SLC25A10, Mitochondrial dicarboxylate carrier, Bos taurus [F1MBS4]

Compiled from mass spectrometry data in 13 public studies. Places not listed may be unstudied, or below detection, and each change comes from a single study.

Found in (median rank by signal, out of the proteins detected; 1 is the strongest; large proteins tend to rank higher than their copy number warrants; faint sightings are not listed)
• kidney  rank 370 of 5200 (1 study)
• testis  rank 420 of 4400 (1 study)
• blastocyst  rank 550 of 2300 (1 study)
• oocytes  rank 370 of 840 (1 study)
• granulosa cells  rank 980 of 4100 (1 study)
• rumen epithelium  rank 940 of 3000 (1 study)
• sperm  rank 900 of 2100 (2 studies, 760 to 1100)
• 4-6 cell embryo  rank 840 of 1600 (1 study)
• 8-12 cell embryo  rank 920 of 1600 (1 study)
• myoblasts  rank 1700 of 4800 (1 study)
• corpus luteum  rank 1100 of 1700 (1 study)
• embryo  rank 1200 of 1700 (1 study)
• anterior pituitary  rank 1900 of 3800 (1 study)

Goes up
• pregnancy month 1-2 vs estrous cycle day 8-12 — corpus luteum of German Fleckvieh dairy cows — 2.1× (n=8)